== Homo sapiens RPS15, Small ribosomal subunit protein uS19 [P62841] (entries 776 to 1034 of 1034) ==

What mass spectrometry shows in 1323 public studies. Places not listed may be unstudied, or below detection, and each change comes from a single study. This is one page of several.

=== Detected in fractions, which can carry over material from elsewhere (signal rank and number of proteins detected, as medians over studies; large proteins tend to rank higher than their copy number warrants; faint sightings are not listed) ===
- HPDE6-C7 cells, cell-derived extracellular matrix [#48 of 570 (1 study)]
- fibroblasts, ribosomes [#41 of 400 (1 study)]
- HEK293F cells, sucrose cushion pellet [#100 of 2000 (1 study)]
- AC16 cells, extracellular vesicles [#120 of 2000 (1 study)]
- HEK293 cells, polysome fractions 11-20 [#120 of 2300 (1 study)]
- fibroblasts, organelles (Homo sapiens with Murine respirovirus) [#220 of 6700 (1 study)]
- Huh7 cells, polysomes (Homo sapiens with Poliovirus) [#84 of 990 (1 study)]
- Huh7 cells, polysomes [#85 of 990 (1 study)]
- IMR-90 cells, insoluble fraction [#240 of 7300 (1 study)]
- Huh7 cells, polysomes (Homo sapiens with Dengue virus) [#85 of 880 (1 study)]
- mammary epithelial cells, ribosomes [#86 of 880 (1 study)]
- HEK293T cells, microsomes [#250 of 6400 (1 study)]
- THP-1 macrophages, culture medium [#65 of 430 (1 study)]
- fibroblasts, organelles [#270 of 6700 (1 study)]
- Huh7 cells, polysomes (Homo sapiens with Zika virus) [#100 of 960 (1 study)]
- Expi293F cells, ribosomes [#67 of 410 (1 study)]
- HEK293 cells, exported nanoparticle-condensate complexes [#180 of 2500 (1 study)]
- KU812 cells, RNA-binding proteome [#140 of 1400 (1 study)]
- virions (Zaire ebolavirus with Homo sapiens) [#240 of 3300 (1 study)]
- HCT116 cells, cytoplasm [#240 of 3200 (1 study)]
- MDA-MB-231 cells, cytosol [#280 of 4200 (1 study)]
- SW1353 cells, ribosomes [#85 of 360 (1 study)]
- apoptotic bodies, extracellular vesicles [#220 of 2200 (1 study)]
- T24 cells, extracellular matrix [#140 of 880 (1 study)]
- HEK293 cells, Sarkosyl-soluble fraction [#270 of 3300 (1 study)]
- HEK293 cells, cytosol [#280 of 3500 (1 study)]
- PNT2 cells, membranes [#260 of 3000 (1 study)]
- SK-BR-3 cells, membranes [#250 of 2500 (1 study)]
- engineered vascular tissue, ECM-enriched extract (guanidine) [#460 of 7800 (1 study)]
- BEAS-2B cells, cytoplasm [#340 of 3800 (1 study)]
- C-33 A cells, cytoplasm [#280 of 2300 (1 study)]
- NCCIT cells, membranes [#340 of 3400 (1 study)]
- RPE-1 cells, cell-derived extracellular matrix [#210 of 1200 (1 study)]
- HAP1 cells, mitochondria [#310 of 2700 (1 study)]
- A549 cells, nucleus [#240 of 1500 (1 study)]
- HEK293F cells, cytosol [#340 of 2900 (1 study)]
- HEK293T cells, extracellular vesicles [#300 of 2100 (3 studies, 290 to 490)]
- HEK293T cells, FUS droplets [#320 of 2400 (1 study)]
- U937 cells, culture medium [#300 of 2100 (1 study)]
- NLF cells, plasma membrane [#450 of 4300 (1 study)]
- HCT116 cells, membranes [#430 of 3800 (1 study)]
- HEK293F cells, microsomes [#430 of 3500 (1 study)]
- A549 cells, early endosomes (Homo sapiens with Influenza A virus) [#650 of 7400 (1 study)]
- OMM2.5 cells, extracellular vesicles [#300 of 1600 (1 study)]
- NBL-S cells, plasma membrane [#530 of 4800 (1 study)]
- pancreatic cancer cell lines, cell surface [#460 of 3600 (1 study)]
- Jurkat cells, extracellular vesicles [#470 of 3600 (1 study)]
- dermal fibroblasts, extracellular matrix [#290 of 1400 (1 study)]
- foreskin fibroblasts, cytoplasm [#600 of 5900 (1 study)]
- HEK293F cells, cytoplasm [#640 of 5700 (1 study)]
- HCT116 cells, nucleus [#540 of 4100 (2 studies, 400 to 690)]
- THP-1 cells, culture medium [#380 of 2000 (1 study)]
- SH-SY5Y cells, plasma membrane [#580 of 4600 (1 study)]
- MDA-MB-231 cells, nucleus [#610 of 4600 (1 study)]
- IMR-5 cells, plasma membrane [#600 of 4500 (1 study)]
- Caco-2 cells, culture medium [#410 of 2000 (1 study)]
- U2OS cells, nucleus [#370 of 1600 (1 study)]
- MRC-5 cells, membranes [#490 of 2800 (1 study)]
- KE-37 cells, centrosomes [#530 of 3000 (1 study)]
- liver, microsomes [#610 of 3800 (1 study)]
- iPSC-derived astrocytes, extracellular vesicles (Homo sapiens with JC polyomavirus) [#600 of 3600 (1 study)]
- KG-1a cells, SMA-resistant membranes [#520 of 2700 (1 study)]
- brain microvascular endothelial cells, extracellular vesicles [#400 of 1500 (1 study)]
- Caco-2 cells, membranes [#530 of 2600 (1 study)]
- HEK293 cells, soluble fraction [#690 of 4300 (1 study)]
- fibroblasts, nucleus [#860 of 6600 (1 study)]
- C91/PL cells, virions (Homo sapiens with Human T-lymphotropic virus 1) [#480 of 2100 (1 study)]
- kidney organoids, extracellular matrix [#640 of 3500 (1 study)]
- AMO-1 cells, cell surface [#630 of 3400 (1 study)]
- 16HBE14o- cells, microvesicles [#660 of 3800 (1 study)]
- HUVEC, extracellular matrix deposit [#450 of 1700 (1 study)]
- HEK293 cells, nucleoplasm [#660 of 3700 (2 studies, 310 to 1000)]
- MIA PaCa-2 cells, culture medium [#550 of 2500 (1 study)]
- fibroblasts, nucleus (Homo sapiens with Murine respirovirus) [#890 of 6600 (1 study)]
- 16HBE14o- cells, microvesicles (Homo sapiens with Mycobacteroides abscessus) [#740 of 4500 (1 study)]
- cerebral cortex, microvessels [#860 of 6100 (1 study)]
- fibroblasts, mitochondria-enriched membranes [#630 of 3100 (1 study)]
- pancreatic ductal adenocarcinoma cells, secretome [#640 of 3100 (1 study)]
- A549 cells, late endosomes (Homo sapiens with Influenza A virus) [#1000 of 7200 (1 study)]
- kidney organoids, cellular fraction [#800 of 4100 (1 study)]
- SK-N-BE(2)-C cells, plasma membrane [#870 of 4900 (1 study)]
- foreskin fibroblasts, nucleus [#860 of 4500 (1 study)]
- myoblasts, membranes [#710 of 3000 (1 study)]
- liver, low-speed pellet [#800 of 3600 (1 study)]
- BLaER1 cells, chromatin [#930 of 4800 (1 study)]
- vascular smooth muscle cells, extracellular vesicles [#850 of 3900 (1 study)]
- rhabdomyosarcoma cells, membranes [#910 of 4500 (1 study)]
- induced pluripotent stem cells, mitochondria-enriched membranes [#790 of 3300 (1 study)]
- ascites, extracellular vesicles [#750 of 2900 (1 study)]
- HCT116 cells, mitochondria [#750 of 2700 (1 study)]
- MM.1S cells, cell surface [#800 of 2900 (1 study)]
- SK-N-AS cells, plasma membrane [#1100 of 4400 (1 study)]
- ASC52telo cells, extracellular vesicles [#990 of 3700 (1 study)]
- fibroblasts, cytosol [#1300 of 6100 (1 study)]
- Huh7 cells, cytoplasm [#1300 of 5700 (1 study)]
- engineered vascular tissue, soluble extract [#1600 of 8100 (1 study)]
- fibroblasts, cytosol (Homo sapiens with Murine respirovirus) [#1400 of 5900 (1 study)]
- neuroblastoma xenograft, plasma membrane [#1200 of 4400 (1 study)]
- HEK293 cells, mitochondria [#1200 of 4200 (3 studies, 720 to 2000)]
- NB-EBC1 cells, plasma membrane [#1400 of 5000 (1 study)]
- metastatic melanoma tissue, extracellular vesicles [#1500 of 6000 (1 study)]
- glioblastoma cells, mitochondria-associated membranes [#2100 of 7500 (1 study)]

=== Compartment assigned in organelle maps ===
- ribosome [Flp-In 293 cells, U2OS cells, SGBS adipocytes, THP-1 cells, CFBE41o- cells]

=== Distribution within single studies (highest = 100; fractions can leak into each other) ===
- induced pluripotent stem cells 100, neural progenitor cells 60, cortical neurons 43
- OCI-AML5 cells 100, OCI-AML2 cells 79, SIG-M5 cells 73, U-937 cells 72, down to HL-60 cells 39
- adipocytes 100, stromal vascular fraction 60, white adipose tissue 49
- Panc 10.05 cells 100, PANC-1 cells 75, MIA PaCa-2 cells 58, HPAC cells 56, down to AsPC-1 cells 32
- pancreatic stellate cells 100, PANC-1 and stellate cell co-culture 52, PANC-1 cells 47
- pancreatic stellate cells 100, PANC-1 cells 42, PANC-1 and stellate cell co-culture 37
- bone marrow reticulocytes 100, reticulocytes 41
- fractions of neural stem cells: cytosol 100, whole 87, nucleus 38
- fractions of HEK293T cells: microsomes 100, REEP5-positive ER membrane vesicles 24, whole 14
- fractions of HEK293T cells: microsomes 100, whole 24, SEC61b-positive ER membrane vesicles 18
- fractions of MDA-MB-231 cells: large extracellular vesicles 100, blebbisomes 61, small extracellular vesicles 27, motile vesicles 22

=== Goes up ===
- gemcitabine plus JNK-IN-8 vs gemcitabine alone — human A375 melanoma cells — 1.8× (n=3)
- vemurafenib (24 h) vs untreated — human A375 melanoma cells — 1.8× (n=3)
- riboflavin-deficient vs 1 µM riboflavin medium, 144 h — human A375 melanoma cells — 1.6× (n=5)
- EBV infection (2 days) vs uninfected — primary B cells isolated from human peripheral blood and cultured — 1.4× (n=3)
- EBV infection (4 days) vs uninfected — primary B cells isolated from human peripheral blood and cultured — 1.5× (n=3)
- EBV infection (7 days) vs uninfected — primary B cells isolated from human peripheral blood and cultured — 1.5× (n=3)
- EBV infection (14 days) vs uninfected — primary B cells isolated from human peripheral blood and cultured — 1.3× (n=3)
- bone marrow (immature) reticulocytes vs circulating reticulocytes — human bone marrow reticulocytes vs human circulating reticulocytes isolated from peripheral blood — 2.4× (n=4)
- cortical organoids (IDMA medium) vs undifferentiated iPSCs — 10-week cortical organoids differentiated from human induced pluripotent stem cells vs human induced pluripotent stem cells (UCLiOO017-A-1 line) — quantified only in IDMA organoid (n=3)
- CB093 (24 h) vs DMSO — human HCT-116 colon cancer cells — 1.7× (n=4)
- HNF4A DNA-binding domain deletion vs wild type, at day 16 — immature hepatocytes (day 16 of differentiation) derived from human embryonic stem cells — 1.8× (n=4)
- day 1 vs day 0 of neuronal differentiation — H9 human embryonic stem cells differentiating into induced neurons by NGN2 induction — 1.7× (n=2)
- iPSC 201B7 vs parental dermal fibroblasts — human induced pluripotent stem cells 201B7 vs human dermal fibroblasts HDF1388 in culture — 2.6× (n=3)
- JC polyomavirus infection (day 21) vs mock infection — small extracellular vesicles from the supernatant of human iPSC-derived astrocytes — 1.5× (n=4)
- JC polyomavirus infection (day 28) vs mock infection — small extracellular vesicles from the supernatant of human iPSC-derived astrocytes — 2.1× (n=4)
- day 1 vs day 0 of doxycycline-induced NGN3 differentiation — human NGN3-inducible iPSC-derived neurons (NGN3m line) differentiated in culture — 1.9× (n=3)
- heat shock (1 h recovery) vs mock shock — NP-40-soluble proteins of human K562 cells — 1.3× (n=3)
- heat shock (2 h recovery) vs mock shock — NP-40-soluble proteins of human K562 cells — 1.4× (n=3)
- hepatocellular carcinoma vs intrahepatic cholangiocarcinoma on normal liver — fresh-frozen tumour tissue from patients with liver or bile duct cancers — 2.1× (n=6)
- MALAT1 knockdown vs negative control — human LM3 hepatocellular carcinoma cells — 1.8× (n=3)
- CL1-5 cell line vs CL1-0 cell line — membrane proteins from human lung adenocarcinoma cell lines — 1.6× (n=3)
- stimulation (anti-CD3/CD28, IL-12, IL-18, 18 h) vs IL-2 only — IL-2 expanded human MAIT cells isolated from blood and cultured — 1.6× (n=4)
- formalin-fixed paraffin-embedded vs fresh frozen preservation — WHO grade I meningioma tumour tissue from patients — 2.2× (n=8)
- cisplatin-induced drug-resistant cells vs parental — single human PC3 prostate cancer cells — 1.8× (n=72)
- 48 h after enzymatic dissociation vs undissociated monolayer — human induced pluripotent stem cell-derived retinal pigment epithelium monolayers — 1.4× (n=3)

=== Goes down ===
- prototypic OROV BeAn infection vs mock — brain organoids derived from human induced pluripotent stem cells — 2.8× (n=3)
- novel reassortant OROV infection vs mock — brain organoids derived from human induced pluripotent stem cells — 2.5× (n=3)
- tazemetostat vs DMSO, wild-type HIV-1 infection — human CD4+ T cells infected in vitro with wild-type HIV-1 — 1.9× (n=6)
- TWS119 (7 µmol/L) vs DMSO — chronically stimulated human primary CD8+ T cells expanded in culture — 3.9× (n=3)
- day 25 vs day 0 of differentiation — human cerebral organoids derived from stem cells — 1.3× (n=4)
- day 43 vs day 0 of differentiation — human cerebral organoids derived from stem cells — 1.6× (n=4)
- day 70 vs day 0 of differentiation — human cerebral organoids derived from stem cells — 1.8× (n=4)
- day 120 vs day 0 of differentiation — human cerebral organoids derived from stem cells — 1.8× (n=4)
- FBL knockdown vs scrambled control, 96 h — cultured human cells — 1.7× (n=3)
- STM METTL3 inhibitor vs DMSO — cultured human cells — 1.4× (n=4)
- LIN28B siRNA vs non-targeting control siRNA — human Daoy medulloblastoma cells — 1.5× (n=3)
- 120 days of differentiation vs undifferentiated stem cells — human neocortex-derived neuroepithelial stem cell cultures — 2× (n=2)
- embryoid bodies vs iPSCs — embryoid bodies differentiated from human hi12 iPSCs vs human hi12 induced pluripotent stem cells — 1.4× (n=3)
- embryoid body differentiation vs undifferentiated stem cells — embryoid bodies differentiated from human H9 embryonic stem cells vs human H9 embryonic stem cells — 1.3× (n=3)
- embryoid body differentiation vs undifferentiated stem cells — embryoid bodies differentiated from human HS980 embryonic stem cells vs human HS980 embryonic stem cells — 1.3× (n=3)
- doxycycline-induced EWSR1-FLI1 knockdown vs untreated — human EW-7 Ewing sarcoma cells with doxycycline-inducible EWSR1-FLI1 shRNA — 1.5× (n=3)
- neoplastic parenchyma vs histologically healthy acinar parenchyma — microdissected parenchymal regions of pancreas from pancreatic ductal adenocarcinoma patients — 2.2× (n=9)
- V8 protease (24 h) vs vehicle control — culture medium of human HaCaT keratinocytes — 2.2× (n=5)
- heat shock vs control — crude chromatin fraction of human HEK293 cells — 2.2× (n=3)
- MRPS31 knockout vs wild type — human HEK293 cells — 2.2× (n=4)
- hypoxia (1% O2, 1 week) vs normoxia (21% O2) — human HEK293 wild-type cells — 1.6× (n=3)
- chronic heat stress 39 °C for 4 days vs 37 °C, Hsp90α knockout — human HEK293T cells — 1.7× (n=3)
- MG132 vs DMSO in complete medium — human HEK293T cells — 1.5× (n=4)
- day 12 of HC3X differentiation vs day 0 undifferentiated — human induced pluripotent stem cells undergoing hepatogenic differentiation — 1.9× (n=4)
- day 20 of HC3X differentiation vs day 0 undifferentiated — human induced pluripotent stem cells undergoing hepatogenic differentiation — 2.3× (n=4)
- narciclasine (24 h) vs DMSO — human HMC3 microglial cells — 1.6× (n=3)
- Torin2 (24 h) vs DMSO — human HMC3 microglial cells — 2× (n=3)
- poliovirus (3 h) vs mock — polysomes isolated from human Huh7 cells — 6.9× (n=3)
- poliovirus (4 h) vs mock — polysomes isolated from human Huh7 cells — 5× (n=3)
- day 7 vs day 0 of differentiation — human imBMEP-A immortalized bone marrow erythroid progenitor cells — 2.2× (n=8)
- Ngn2-induced neurons (18 days) vs hiPSCs — human hiPSC-derived Ngn2-induced neurons vs human hiPSCs — 1.9× (n=2)
- day 8 vs day 0 of neuronal differentiation — H9 human embryonic stem cells differentiating into induced neurons by NGN2 induction — 1.7× (n=2)
- day 10 vs day 0 of neuronal differentiation — H9 human embryonic stem cells differentiating into induced neurons by NGN2 induction — 2.4× (n=2)
- 9 days of differentiation vs undifferentiated iPSCs — human iPSC-derived NGN2-induced glial-free excitatory neurons (igNeurons) differentiated from iPSCs — 2.9× (n=3)
- day 40 neurons vs undifferentiated iPSCs — human iPSC-derived NGN2-induced glial-free excitatory neurons (igNeurons) differentiated from iPSCs — 4.4× (n=3)
- day 7 of neuronal induction vs undifferentiated iPSCs — human iPSC-derived cells carrying doxycycline-inducible NGN2, cultured feeder-free — 2× (n=3)
- day 14 of neuronal induction vs undifferentiated iPSCs — human iPSC-derived cells carrying doxycycline-inducible NGN2, cultured feeder-free — 2× (n=3)
- day 60 vs day 5 of maturation, wild type — human iPSC-derived cardiomyocytes — 2.6× (n=3)
- day 60 vs day 5 of maturation, cTnC D65A mutant — human iPSC-derived cardiomyocytes — 2.2× (n=3)
- day 17 of differentiation vs day 0 — human induced pluripotent stem cells differentiated into keratinocytes in culture — 2× (n=5)
- day 7 of neuronal differentiation vs undifferentiated iPSCs — human KOLF2.1J iPSCs differentiated into neurons in culture — 2.7× (n=5)
- day 10 of neuronal differentiation vs undifferentiated iPSCs — human KOLF2.1J iPSCs differentiated into neurons in culture — 2.4× (n=5)
- day 14 of neuronal differentiation vs undifferentiated iPSCs — human KOLF2.1J iPSCs differentiated into neurons in culture — 3.1× (n=5)
- day 21 of neuronal differentiation vs undifferentiated iPSCs — human KOLF2.1J iPSCs differentiated into neurons in culture — 6.1× (n=5)
- day 28 of neuronal differentiation vs undifferentiated iPSCs — human KOLF2.1J iPSCs differentiated into neurons in culture — 3× (n=5)
- HSV-1 (MOI 1, 5 days) vs mock infection — human iPSC-derived (KOLF2.1J) neurons differentiated for 21 days — 2× (n=3)
- day 7 of differentiation vs day 0 iPSCs — human Ff-I01 iPSCs differentiated into hepatocyte-like cells in 2D culture — 2.3× (n=3)
- day 9 of differentiation vs day 0 iPSCs — human Ff-I01 iPSCs differentiated into hepatocyte-like cells in 2D culture — 1.6× (n=3)
- day 11 of differentiation vs day 0 iPSCs — human Ff-I01 iPSCs differentiated into hepatocyte-like cells in 2D culture — 1.6× (n=3)
- day 13 of differentiation vs day 0 iPSCs — human Ff-I01 iPSCs differentiated into hepatocyte-like cells in 2D culture — 1.9× (n=3)
- day 17 of differentiation vs day 0 iPSCs — human Ff-I01 iPSCs differentiated into hepatocyte-like cells in 2D culture — 1.6× (n=2)
- apical-out suspension culture vs Matrigel culture, both in differentiation medium for 6 days — human jejunal enteroids derived from adult stem cells — 3.2× (n=4)
- differentiation day 1 (24 h) vs proliferating myoblasts (day -1) — immortalized human KM155C25 skeletal muscle satellite cells — 1.5× (n=3)
- differentiation day 2 (48 h) vs proliferating myoblasts (day -1) — immortalized human KM155C25 skeletal muscle satellite cells — 1.5× (n=3)
- differentiation day 3 (72 h) vs proliferating myoblasts (day -1) — immortalized human KM155C25 skeletal muscle satellite cells — 1.8× (n=3)
- differentiation day 4 (96 h) vs proliferating myoblasts (day -1) — immortalized human KM155C25 skeletal muscle satellite cells — 2.2× (n=3)
- day 15 of differentiation vs day 0, wild type — human LUHMES cells differentiated towards neurons in culture — 3× (n=3)
- M2 macrophages vs monocytes — monocyte-derived myeloid cells from healthy human blood donors vs monocytes from healthy human blood donors — 1.6× (n=3)
- co-culture with neural progenitor cells vs spheroids alone — human MCF-7 breast cancer cells FACS-sorted from 3D spheroids — 1.3× (n=4)
- STARD7 shRNA knockdown vs control shRNA — human MCF7 breast cancer cells — 1.6× (n=3)
- palbociclib (7 days) vs DMSO, in serum-containing medium — human MDA-MB-231 breast cancer cells — 1.4× (n=2)
- MDA-MB-231 triple-negative breast cancer cells vs non-tumorigenic MCF-10A cells — human MDA-MB-231 breast cancer cells vs human MCF-10A breast epithelial cells — 1.6× (n=9)
- doxycycline-induced CTTN knockdown vs uninduced — Mel-167 circulating melanoma tumor cell line with doxycycline-inducible CTTN shRNA — 1.6× (n=3)
- differentiation medium vs proliferation medium — immortalized human skeletal muscle cells (7304.1 line) in differentiation medium vs immortalized human skeletal muscle cells (7304.1 line) in proliferation medium — 1.6× (n=3)
- compound T (48 h) vs DMSO — human NCI-H660 cells — 1.7× (n=3)
- day 21 neural stem cells vs day 0 iPSCs — 3D neural stem cell spheroids derived from human SBAD2 iPSCs by neural induction vs human SBAD2 induced pluripotent stem cells — 2.1× (n=5)
- EZH2 inhibitor vs DMSO — human OCI-Ly18 diffuse large B cell lymphoma cells — 1.5× (n=4)
- DOT1L inhibitor plus EZH2 inhibitor vs DMSO — human OCI-Ly18 diffuse large B cell lymphoma cells — 1.6× (n=4)
- acinar cell carcinoma vs normal — formalin-fixed paraffin-embedded pancreas tissue from people — 2.6× (n=9)
- pancreatoblastoma vs normal — formalin-fixed paraffin-embedded pancreas tissue from people — 2.1× (n=9)
- pancreatic ductal adenocarcinoma vs normal — formalin-fixed paraffin-embedded pancreas tissue from people — 3.3× (n=9)
- 5 uM brequinar (24 h) vs DMSO — human PaTu-8988T pancreatic cancer cells — 1.5× (n=3)
- prostate cancer (all five grades pooled) vs benign prostatic hyperplasia — prostate tissue from men after radical prostatectomy — 5.1× (n=5)
- day 3 vs day 0 of neuronal induction, 2D culture — human ReNcell neural stem cells differentiated into neurons — 1.5× (n=2)
- day 8 vs day 0 of neuronal induction, 2D culture — human ReNcell neural stem cells differentiated into neurons — 1.8× (n=2)
- day 18 vs day 0 of neuronal induction, 2D culture — human ReNcell neural stem cells differentiated into neurons — 2.1× (n=2)
- day 3 vs day 0 of neuronal induction, 3D culture — human ReNcell neural stem cells differentiated into neurons — 1.4× (n=2); this study has 2 more such comparisons
- retinoic acid (7 days) vs vehicle — human SH-SY5Y neuroblastoma cells — 1.8× (n=3)
- differentiated vs undifferentiated, wild type — human SH-SY5Y neuroblastoma cells — 1.8× (n=3)
- retinoic acid in 3% FBS for 6 days vs undifferentiated — human SH-SY5Y neuroblastoma cells — 1.9× (n=3)
- 2 days after wounding vs 1 day after wounding — full-thickness skin biopsies from leg wounds of healthy older adults — 2.5× (n=14)
- 7 days after wounding vs 1 day after wounding — full-thickness skin biopsies from leg wounds of healthy older adults — 2× (n=14)
- 500 nM decitabine vs untreated — human SKOV3-IP1 ovarian cancer cells — 2.9× (n=3)
- hypoxia vs normoxia, both at pH 7.4 — human SW1222 colorectal cancer cells — 1.8× (n=3)
- oxaliplatin vs untreated, both with OGT knockdown — human SW620 colorectal cancer cells — 4.5× (n=3)
- DON vs untreated — human U1 promonocytic cells latently infected with HIV-1 — 1.5× (n=3)
- DON plus prostratin vs untreated — human U1 promonocytic cells latently infected with HIV-1 — 1.3× (n=3)
- H2O2 (60 min) vs untreated — chromatin fraction of human U2OS cells — 1.8× (n=4)
- TNF plus Smac mimetic plus IDN-6556 (3 h) vs untreated — culture supernatant of human U937 cells — 5× (n=4)
- IDN-6556 added to TNF plus Smac mimetic (3 h) — culture supernatant of human U937 cells — 3.5× (n=4)
- TNF plus Smac mimetic plus IDN-6556 (7 h) vs untreated — culture supernatant of human U937 cells — 3.9× (n=4)
- DON vs untreated — human U937 promonocytic cells — 1.5× (n=3)
- DON plus prostratin vs untreated — human U937 promonocytic cells — 1.5× (n=3)
- miR-141 overexpression vs scrambled control — human WPMY-1 prostate stromal cells — 1.6× (n=3)

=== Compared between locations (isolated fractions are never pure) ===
- milk fat globule membrane fraction vs intact milk fat globules — washed milk fat globules from human breast milk — 2.8× lower (n=12)
- nucleus vs cytosol, resting cells — Homo sapiens CD4+ T cells — 3× lower (n=3)
- membrane/organelle fraction vs cytosol, resting cells — Homo sapiens CD4+ T cells — 3.2× lower (n=3)
- cultured fibroblasts vs cultured keratinocytes — Homo sapiens — 2.5× lower (n=5)
- supermeres vs extracellular vesicle pellet, 3D culture — conditioned medium of human DiFi colorectal cancer cells — quantified only in EV pellet 3D (n=3)
- fibroblastic foci vs IPF alveoli — laser-capture microdissected formalin-fixed lung tissue from humans — 1.8× higher (n=12)
- fibroblasts vs iPSCs — Homo sapiens — 1.5× lower (n=3)
- nuclear fraction vs cytoplasmic fraction — Homo sapiens HEK293F cells — 3.4× lower (n=4)
- microsomes vs cell lysate — human HEK293T cells expressing cleavable epitope-tagged REEP5 — 6.5× higher (n=3)
- microsomes vs cell lysate — human HEK293T cells expressing cleavable epitope-tagged SEC61b — 4.1× higher (n=3)
- hepatic stellate cells vs hepatocytes — Homo sapiens — 2.5× lower (n=3)
- hiPS cells vs HEK293 cells, both carrying inducible KRAB-dCas9 — Homo sapiens — 2.1× higher (n=3)
- liver sinusoidal endothelial cells vs hepatocytes — Homo sapiens — 1.5× lower (n=3)
- nucleus vs whole cell input — human neural stem cells — 2.3× lower (n=4)
- nucleus vs cytosol — human neural stem cells — 2.6× lower (n=4)
- islets vs exocrine tissue, non-pregnant — Homo sapiens — 2.7× lower (n=6)
- RKO cells vs iPSCs — Homo sapiens — 1.6× lower (n=3)
- SCC-25 cells vs HSC-6 cells — Homo sapiens — 1.6× higher (n=3)
- small extracellular vesicles vs cell lysate — human SW480 colorectal cancer cells — 3.2× lower (n=3)
- large extracellular vesicles vs cell lysate — human SW480 colorectal cancer cells — 2.3× lower (n=3)
- large extracellular vesicles vs cell lysate — human SW620 colorectal cancer cells — 3.4× lower (n=3)

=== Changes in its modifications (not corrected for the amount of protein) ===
- K58 acetylation (P62841): HDAC3 knockout with catalytically inactive HDAC3 vs wild type — human HAP1 cells — 1.3× lower (n=3)
- K7 ubiquitination (GlyGly-Lys) (P62841): SARS-CoV-2 infection (24 h) vs mock — human A549-ACE2 cells — 3× lower (n=4)
- K77 acetylation (P62841): HDAC3 knockout with catalytically inactive HDAC3 vs wild type — human HAP1 cells — 1.5× lower (n=3)
- S138 phosphorylation (P62841): Salmonella infection (30 min) vs uninfected — human HCT116 cells — 2.7× higher (n=3)
- S138 phosphorylation (P62841): Salmonella infection (2 h) vs uninfected — human HCT116 cells — 2.3× higher (n=3)